# RNE (Ribonuclease E/G-like protein, chloroplastic), Arabidopsis thaliana

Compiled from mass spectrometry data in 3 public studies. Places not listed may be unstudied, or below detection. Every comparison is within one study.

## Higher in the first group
* seeds of Arabidopsis thaliana accession Col-0; imbibed (48 h) vs after-ripened seeds, monosomal fraction: 2.9x (n=3)

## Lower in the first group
* Arabidopsis thaliana plants; carbon starvation vs control with carbon, in atg5 knockout: quantified only in atg5 control (n=4)
* Arabidopsis thaliana plants; nitrogen starvation vs control with nitrogen, in atg5 knockout: quantified only in atg5 control (n=4)
* Arabidopsis thaliana plants; nitrogen starvation vs control with nitrogen, in atg7 knockout: quantified only in atg7 control (n=4)
* Arabidopsis thaliana plants; nitrogen starvation vs control with nitrogen, in atg8 nine-gene mutant: quantified only in atg8 control (n=4)

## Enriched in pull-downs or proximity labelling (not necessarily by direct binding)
* anti-GFP pull-downs from nucleus-enriched extracts of 10-day-old Arabidopsis thaliana seedlings; ACINUS-VENUS-TurboID pull-down vs YFP-TurboID control pull-down: quantified only in ACINUS bait (n=3)